Equus caballus HSD17B4, Hydroxysteroid 17-beta dehydrogenase 4

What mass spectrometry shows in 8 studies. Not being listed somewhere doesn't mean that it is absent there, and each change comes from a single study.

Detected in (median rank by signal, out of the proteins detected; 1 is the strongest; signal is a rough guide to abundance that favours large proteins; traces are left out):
* right ventricle | rank 580 of 4600 (1 study)
* myofibroblasts | rank 580 of 3200 (1 study)
* endometrium | rank 540 of 2000 (1 study)
* left ventricle | rank 740 of 3600 (2 studies, 500 to 980)
* right atrium | rank 1100 of 3900 (2 studies, 830 to 1400)
* dental pulp | rank 570 of 880 (1 study)
* left atrium | rank 1100 of 3100 (3 studies, 670 to 1400)
* superficial digital flexor tendon | rank 1700 of 4600 (1 study)
* common digital extensor tendon | rank 1700 of 3800 (1 study)
* deep digital flexor tendon | rank 2100 of 3900 (1 study)
* articular cartilage | rank 1900 of 3000 (1 study)